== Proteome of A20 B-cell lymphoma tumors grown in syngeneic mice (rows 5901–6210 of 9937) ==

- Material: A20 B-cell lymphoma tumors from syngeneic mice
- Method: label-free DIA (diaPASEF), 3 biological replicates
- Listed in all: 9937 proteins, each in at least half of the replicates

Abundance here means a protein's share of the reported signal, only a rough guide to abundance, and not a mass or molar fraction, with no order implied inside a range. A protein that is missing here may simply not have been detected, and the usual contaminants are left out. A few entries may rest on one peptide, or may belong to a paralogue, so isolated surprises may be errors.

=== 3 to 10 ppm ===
- Acss2 Acetyl-coenzyme A synthetase, cytoplasmic
- Aebp2 Zinc finger protein AEBP2
- Ahsa2 Activator of 90 kDa heat shock protein ATPase homolog 2
- Akap9 A-kinase anchor protein 9
- Alg14 UDP-N-acetylglucosamine transferase subunit ALG14
- Ambra1 Activating molecule in BECN1-regulated autophagy protein 1
- Anapc10 Anaphase-promoting complex subunit 10
- Angptl6 Angiopoietin-related protein 6
- Ankrd27 Ankyrin repeat domain-containing protein 27
- Antkmt Adenine nucleotide translocase lysine N-methyltransferase
- Antxr2 Anthrax toxin receptor 2
- Ap5s1 AP-5 complex subunit sigma-1
- Aplf Aprataxin and PNK-like factor
- Arhgap10 Rho GTPase-activating protein 10
- Arl14ep ARL14 effector protein
- Arpp19 cAMP-regulated phosphoprotein 19
- Atg12 Ubiquitin-like protein ATG12
- Atraid All-trans retinoic acid-induced differentiation factor
- Aurkaip1 Small ribosomal subunit protein mS38
- Axl Tyrosine-protein kinase receptor UFO
- B3galnt2 UDP-GalNAc:beta-1,3-N-acetylgalactosaminyltransferase 2
- B3glct Beta-1,3-glucosyltransferase
- B4gat1 Beta-1,4-glucuronyltransferase 1
- Bard1 BRCA1-associated RING domain protein 1
- Bcl6 B-cell lymphoma 6 protein homolog
- Bmi1 Polycomb complex protein BMI-1
- Bsdc1 BSD domain-containing protein 1
- Btd Biotinidase
- Caap1 Caspase activity and apoptosis inhibitor 1
- Cadm1 Cell adhesion molecule 1
- Capn15 Calpain-15
- Card19 Caspase recruitment domain-containing protein 19
- Carmil2 Capping protein, Arp2/3 and myosin-I linker protein 2
- Cavin2 Caveolae-associated protein 2
- Cavin3 Caveolae-associated protein 3
- Cbfa2t2 Protein CBFA2T2
- Cbr3 Carbonyl reductase [NADPH] 3
- Ccdc117 Coiled-coil domain-containing protein 117
- Ccdc137 Coiled-coil domain-containing protein 137
- Ccdc88c Protein Daple
- Ccnc Cyclin-C
- Cd14 Monocyte differentiation antigen CD14
- Cdc27 Cell division cycle protein 27 homolog
- Cdh17 Cadherin-17
- Cdyl Chromodomain Y-like protein
- Cebpb CCAAT/enhancer-binding protein beta
- Cemip2 Cell surface hyaluronidase
- Cenpq Centromere protein Q
- Cep85 Centrosomal protein of 85 kDa
- Cetn1 Centrin-1
- Cfap298 Cilia- and flagella-associated protein 298
- Chst3 Carbohydrate sulfotransferase 3
- Cmtm3 CKLF-like MARVEL transmembrane domain-containing protein 3
- Cmtm6 CKLF-like MARVEL transmembrane domain-containing protein 6
- Ctdspl CTD small phosphatase-like protein
- Ctsk Cathepsin K
- Ctsl Procathepsin L
- Cttn Src substrate cortactin
- Cwc25 Pre-mRNA-splicing factor CWC25 homolog
- Cyp7b1 Cytochrome P450 7B1
- D8Ertd738e Leydig cell tumor 10 kDa protein homolog
- Dag1 Dystroglycan 1
- Dapk3 Death-associated protein kinase 3
- Dbn1 Drebrin
- Dcaf15 DDB1- and CUL4-associated factor 15
- Dennd2a DENN domain-containing protein 2A
- Dhrs3 Short-chain dehydrogenase/reductase 3
- Dhx34 Probable ATP-dependent RNA helicase DHX34
- Dicer1 Endoribonuclease Dicer
- Dnajc30 DnaJ homolog subfamily C member 30, mitochondrial
- Dph6 Diphthine--ammonia ligase
- Dpt Dermatopontin
- Dtd2 D-aminoacyl-tRNA deacylase 2
- Dtx2 Probable E3 ubiquitin-protein ligase DTX2
- Dusp11 RNA/RNP complex-1-interacting phosphatase
- Dync2li1 Cytoplasmic dynein 2 light intermediate chain 1
- Ear2 Eosinophil cationic protein 2
- Ebf3 Transcription factor COE3
- Eef1akmt2 EEF1A lysine methyltransferase 2
- Egfr Epidermal growth factor receptor
- Eif4enif1 Eukaryotic translation initiation factor 4E transporter
- Ell3 RNA polymerase II elongation factor ELL3
- Emsy BRCA2-interacting transcriptional repressor EMSY
- Enah Protein enabled homolog
- Entpd2 Ectonucleoside triphosphate diphosphohydrolase 2
- Ess2 Splicing factor ESS-2 homolog
- Evi2b Protein EVI2B
- F8a1 40-kDa huntingtin-associated protein
- Fah Fumarylacetoacetase
- Fam118a Protein FAM118A
- Fbxl8 F-box/LRR-repeat protein 8
- Fbxo28 F-box only protein 28
- Fbxo38 F-box only protein 38
- Fcgr4 Low affinity immunoglobulin gamma Fc region receptor III-A
- Fcho1 F-BAR domain only protein 1
- Ferry3 FERRY endosomal RAB5 effector complex subunit 3
- Fkrp Ribitol 5-phosphate transferase FKRP
- Foxk2 Forkhead box protein K2
- Foxo1 Forkhead box protein O1
- Fra10ac1 Protein FRA10AC1 homolog
- Fry Protein furry homolog
- Fut11 GDP-fucose protein O-fucosyltransferase 4
- Gabpb1 GA-binding protein subunit beta-1
- Gatad1 GATA zinc finger domain-containing protein 1
- Gcfc2 Intron Large complex component GCFC2
- Gemin8 Gem-associated protein 8
- Ghdc GH3 domain-containing protein
- Gk5 Glycerol kinase 5
- Gpat4 Glycerol-3-phosphate acyltransferase 4
- Gpatch1 G patch domain-containing protein 1
- Grn Progranulin
- Gstk1 Glutathione S-transferase kappa 1
- Gtpbp10 GTP-binding protein 10
- Gtpbp8 GTP-binding protein 8
- Gzme Granzyme E
- Gzmg Granzyme G
- H2bc21 Histone H2B type 2-E
- Haus7 HAUS augmin-like complex subunit 7
- Hexd Hexosaminidase D
- Hhipl1 HHIP-like protein 1
- Hnrnpll Heterogeneous nuclear ribonucleoprotein L-like
- Hps5 BLOC-2 complex member HPS5
- Hvcn1 Voltage-gated hydrogen channel 1
- Ifitm3 Interferon-induced transmembrane protein 3
- Ift140 Intraflagellar transport protein 140 homolog
- Igsf1 Immunoglobulin superfamily member 1
- Il10rb Interleukin-10 receptor subunit beta
- Il2rg Cytokine receptor common subunit gamma
- Inf2 Inverted formin-2
- Ing2 Inhibitor of growth protein 2
- Ing5 Inhibitor of growth protein 5
- Iqgap2 Ras GTPase-activating-like protein IQGAP2
- Iqsec2 IQ motif and SEC7 domain-containing protein 2
- Irf2 Interferon regulatory factor 2
- Itga4 Integrin alpha-4
- Kat14 Cysteine-rich protein 2-binding protein
- Kat6a Histone acetyltransferase KAT6A
- Kctd20 BTB/POZ domain-containing protein KCTD20
- Kdm2b Lysine-specific demethylase 2B
- Khnyn Protein KHNYN
- Klc2 Kinesin light chain 2
- Klf13 Krueppel-like factor 13
- Klhl42 Kelch-like protein 42
- Knstrn Small kinetochore-associated protein
- Krt8 Keratin, type II cytoskeletal 8
- Lama3 Laminin subunit alpha-3
- Limk2 LIM domain kinase 2
- Litaf Lipopolysaccharide-induced tumor necrosis factor-alpha factor homolog
- Loxhd1 Lipoxygenase homology domain-containing protein 1
- Lrrc14 Leucine-rich repeat-containing protein 14
- Lrrk1 Leucine-rich repeat serine/threonine-protein kinase 1
- Lst1 Leukocyte-specific transcript 1 protein
- Ly96 Lymphocyte antigen 96
- Mafk Transcription factor MafK
- Malt1 Mucosa-associated lymphoid tissue lymphoma translocation protein 1 homolog
- Maob Amine oxidase [flavin-containing] B
- Map3k7 Mitogen-activated protein kinase kinase kinase 7
- Mapk7 Mitogen-activated protein kinase 7
- Mcfd2 Multiple coagulation factor deficiency protein 2 homolog
- Med13 Mediator of RNA polymerase II transcription subunit 13
- Micu2 Calcium uptake protein 2, mitochondrial
- Mkrn1 E3 ubiquitin-protein ligase makorin-1
- Mks1 Tectonic-like complex member MKS1
- Mmp14 Matrix metalloproteinase-14
- Mns1 Meiosis-specific nuclear structural protein 1
- Mon1a Vacuolar fusion protein MON1 homolog A
- Mpp2 MAGUK p55 subfamily member 2
- Mrs2 Magnesium transporter MRS2 homolog, mitochondrial
- Msl2 E3 ubiquitin-protein ligase MSL2
- Mtfp1 Mitochondrial fission process protein 1
- Mtfr1 Mitochondrial fission regulator 1
- Mtmr4 Phosphatidylinositol-3,5-bisphosphate 3-phosphatase MTMR4
- Mul1 Mitochondrial ubiquitin ligase activator of NFKB 1
- Mup18/Mup6/Mup11 Major urinary protein 18
- Naa38 N-alpha-acetyltransferase 38, NatC auxiliary subunit
- Nckap1 Nck-associated protein 1
- Nckipsd NCK-interacting protein with SH3 domain
- Ncoa2 Nuclear receptor coactivator 2
- Ncor2 Nuclear receptor corepressor 2
- Nfx1 Transcriptional repressor NF-X1
- Nherf2 Na(+)/H(+) exchange regulatory cofactor NHE-RF2
- Npl N-acetylneuraminate lyase
- Nr2c2ap Nuclear receptor 2C2-associated protein
- Nsun6 tRNA (cytosine(72)-C(5))-methyltransferase NSUN6
- Nudt15 Nucleotide triphosphate diphosphatase NUDT15
- Nuf2 Kinetochore protein Nuf2
- Ogg1 N-glycosylase/DNA lyase
- Pak4 Serine/threonine-protein kinase PAK 4
- Palm3 Paralemmin-3
- Papolg Poly(A) polymerase gamma
- Parva Alpha-parvin
- Pask PAS domain-containing serine/threonine-protein kinase
- Pcmtd1 Protein-L-isoaspartate O-methyltransferase domain-containing protein 1
- Pcmtd2 Protein-L-isoaspartate O-methyltransferase domain-containing protein 2
- Pcnt Pericentrin
- Pdcd2l Programmed cell death protein 2-like
- Peak1 Inactive tyrosine-protein kinase PEAK1
- Pgm2l1 Glucose 1,6-bisphosphate synthase
- Pgpep1 Pyroglutamyl-peptidase 1
- Phactr1 Phosphatase and actin regulator 1
- Phactr4 Phosphatase and actin regulator 4
- Phospho2 Pyridoxal phosphate phosphatase PHOSPHO2
- Phykpl 5-phosphohydroxy-L-lysine phospho-lyase
- Pithd1 PITH domain-containing protein 1
- Poc1a POC1 centriolar protein homolog A
- Polr3k DNA-directed RNA polymerase III subunit RPC10
- Pop5 Ribonuclease P/MRP protein subunit POP5
- Pot1 Protection of telomeres protein 1
- Ppm1e Protein phosphatase 1E
- Ppp6r2 Serine/threonine-protein phosphatase 6 regulatory subunit 2
- Prkd3 Serine/threonine-protein kinase D3
- Prkra Interferon-inducible double-stranded RNA-dependent protein kinase activator A
- Prmt6 Protein arginine N-methyltransferase 6
- Proser1 Proline and serine-rich protein 1
- Ptafr Platelet-activating factor receptor
- Ptpn12 Tyrosine-protein phosphatase non-receptor type 12
- Ptprb Receptor-type tyrosine-protein phosphatase beta
- Pusl1 tRNA pseudouridine synthase-like 1
- Q5XFZ0 UPF0711 protein C18orf21 homolog
- Q8K039 Uncharacterized protein KIAA1143 homolog
- Q9CRC3 UPF0235 protein C15orf40 homolog
- Rab2b Ras-related protein Rab-2B
- Rabepk Rab9 effector protein with kelch motifs
- Rabgef1 Rab5 GDP/GTP exchange factor
- Rad51 DNA repair protein RAD51 homolog 1
- Rbms3 RNA-binding motif, single-stranded-interacting protein 3
- Rbp4 Retinol-binding protein 4
- Rcbtb2 RCC1 and BTB domain-containing protein 2
- Rex1bd Required for excision 1-B domain-containing protein
- Rint1 RAD50-interacting protein 1
- Rnaseh1 Ribonuclease H1
- Rnaset2a/Rnaset2b Ribonuclease T2-A
- Rpe Ribulose-phosphate 3-epimerase
- Rpp21 Ribonuclease P protein subunit p21
- Rps6ka5 Ribosomal protein S6 kinase alpha-5
- Runx2 Runt-related transcription factor 2
- Rusf1 RUS family member 1
- Saraf Store-operated calcium entry-associated regulatory factor
- Sc5d Lathosterol oxidase
- Scap Sterol regulatory element-binding protein cleavage-activating protein
- Scly Selenocysteine lyase
- Selenoo Protein adenylyltransferase SelO, mitochondrial
- Sema7a Semaphorin-7A
- Septin8 Septin-8
- Setd2 Histone-lysine N-methyltransferase SETD2
- Sh3bgrl2 SH3 domain-binding glutamic acid-rich-like protein 2
- Shoc2 Leucine-rich repeat protein SHOC-2
- Sigirr Single Ig IL-1-related receptor
- Siglec1 Sialoadhesin
- Sil1 Nucleotide exchange factor SIL1
- Skap2 Src kinase-associated phosphoprotein 2
- Slc1a3 Excitatory amino acid transporter 1
- Slc22a21/Slc22a5 Solute carrier family 22 member 21
- Slc25a14 Brain mitochondrial carrier protein 1
- Slc25a15 Mitochondrial ornithine transporter 1
- Slc25a28 Mitoferrin-2
- Slc25a45 Solute carrier family 25 member 45
- Slc35e2a Solute carrier family 35 member E2A
- Slc37a2 Glucose-6-phosphate exchanger SLC37A2
- Slfn8 Schlafen family member 8
- Smg6 Telomerase-binding protein EST1A
- Smim29 Small integral membrane protein 29
- Smpd3 Sphingomyelin phosphodiesterase 3
- Snrnp27 U4/U6.U5 small nuclear ribonucleoprotein 27 kDa protein
- Spc25 Kinetochore protein Spc25
- Spdl1 Protein Spindly
- Spg11 Spatacsin
- Ssbp3 Single-stranded DNA-binding protein 3
- Strada STE20-related kinase adapter protein alpha
- Syne2 Nesprin-2
- Tada1 Transcriptional adapter 1
- Taf1d TATA box-binding protein-associated factor RNA polymerase I subunit D
- Tax1bp3 Tax1-binding protein 3
- Tent2 Poly(A) RNA polymerase GLD2
- Tfe3 Transcription factor E3
- Tgs1 Trimethylguanosine synthase
- Thnsl1 Threonine synthase-like 1
- Tk2 Thymidine kinase 2, mitochondrial
- Tle4 Transducin-like enhancer protein 4
- Tlr7 Toll-like receptor 7
- Tmed8 Protein TMED8
- Tmem230 Transmembrane protein 230
- Tmem59 Transmembrane protein 59
- Tmem68 DGAT1/2-independent enzyme synthesizing storage lipids
- Tnks1bp1 182 kDa tankyrase-1-binding protein
- Traf7 E3 ubiquitin-protein ligase TRAF7
- Trappc6a Trafficking protein particle complex subunit 6A
- Trim14 Tripartite motif-containing protein 14
- Trim16 Tripartite motif-containing protein 16
- Trim35 E3 ubiquitin-protein ligase TRIM35
- Tsc1 Hamartin
- Tst Thiosulfate sulfurtransferase
- Ttc28 Tetratricopeptide repeat protein 28
- Ttf1 Transcription termination factor 1
- Tubgcp4 Gamma-tubulin complex component 4
- Tubgcp5 Gamma-tubulin complex component 5
- Txlng Gamma-taxilin
- Tyr Tyrosinase
- Tyw5 tRNA wybutosine-synthesizing protein 5
- Ubxn8 UBX domain-containing protein 8
- Usp36 Ubiquitin carboxyl-terminal hydrolase 36
- Usp38 Ubiquitin carboxyl-terminal hydrolase 38
- Vamp2 Vesicle-associated membrane protein 2
- Wdfy2 WD repeat and FYVE domain-containing protein 2
- Wrn Bifunctional 3'-5' exonuclease/ATP-dependent helicase WRN
- Xkr6 XK-related protein 6
- Znf385a Zinc finger protein 385A
- Znf48 Zinc finger protein 48
- Znf687 Zinc finger protein 687
- Znf692 Zinc finger protein 692